== Escherichia coli Ferrochelatase (hemH) ==

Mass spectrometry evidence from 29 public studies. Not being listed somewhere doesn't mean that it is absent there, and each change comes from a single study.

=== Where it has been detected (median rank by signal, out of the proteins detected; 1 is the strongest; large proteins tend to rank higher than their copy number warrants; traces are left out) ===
cultured cells (Escherichia coli with Piromyces finnis); rank 960 of 1600 (1 study)
cultured cells; rank 1200 of 2100 (21 studies, middle half 1100 to 1400)
cultured cells (Escherichia coli with Escherichia virus T7); rank 1600 of 2700 (1 study)
biofilm; rank 1400 of 2100 (2 studies, 1200 to 1600)
cultured cells (Escherichia coli with Escherichia phage hildybeyeler); rank 1500 of 2400 (1 study)

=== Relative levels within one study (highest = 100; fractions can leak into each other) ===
fractions of cultured cells: membrane vesicles, gradient fraction 3 100, membrane vesicles, gradient fraction 4 94, membrane vesicles, gradient fraction 2 89, membranes 76, down to membrane vesicles 35

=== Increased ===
Escherichia coli W3110 Δrha cells carrying a rhamnose-inducible expression vector, grown in LB; periplasmic hGH production (Hbp signal peptide) vs empty vector: quantified only in Hbp-hGH (n=3)
Escherichia coli K-12 MG1655 cells grown in MOPS glucose minimal medium; aerobic vs anaerobic growth, wild type: 1.7-fold (n=3)
Escherichia coli cells grown in M9 minimal medium; glucose plus casamino acids vs glucose only, strain LY177: 2.1-fold (n=3)

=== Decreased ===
Escherichia coli K-12 MG1655 cells grown in Gutnick minimal medium and nitrogen-starved for 24 h; hfq deletion vs wild type: 1.3-fold (n=3)

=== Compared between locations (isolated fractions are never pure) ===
Escherichia coli K-12 MG1655 cells grown in LB to early stationary phase; Tris/Triton X-100-soluble fraction vs Tris-soluble fraction: quantified only in Triton-soluble (n=3)